## Danio rerio Gamma-tubulin complex component (tubgcp2)

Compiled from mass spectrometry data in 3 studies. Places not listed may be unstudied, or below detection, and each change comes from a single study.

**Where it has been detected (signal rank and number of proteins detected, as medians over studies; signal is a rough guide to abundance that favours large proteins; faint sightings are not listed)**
• PAC2 cells | rank 2700 of 6400 (1 study)
• sperm | rank 3200 of 4700 (1 study)
• larval trunk | rank 3700 of 5700 (1 study)